motA, Flagellar motor protein MotA in Pseudomonas putida [Q88EW6]

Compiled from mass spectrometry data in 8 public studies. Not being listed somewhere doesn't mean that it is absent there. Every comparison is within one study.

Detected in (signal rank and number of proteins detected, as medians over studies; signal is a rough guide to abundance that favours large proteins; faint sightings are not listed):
- cultured cells	rank 1100 of 2000 (7 studies, 740 to 1300)

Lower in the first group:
- fleQ deletion vs parent strain, in engineered Pseudomonas putida KT2440 strain 2162 cells: quantified only in parent 2162 (n=4)
- gacA deletion vs parent strain, in engineered Pseudomonas putida KT2440 strain 2162 cells: quantified only in parent 2162 (n=4)
- 24 h vs 8 h in tubes, in Pseudomonas putida KT2440 engineered strain 2595: 3.5× (n=3)
- 48 h vs 8 h in tubes, in Pseudomonas putida KT2440 engineered strain 2595: 3.7× (n=3)
- CRISPRi of PP_0226, PP_0597, PP_4678 vs control strain, in Pseudomonas putida KT2440 cultures: 3.2× (n=3)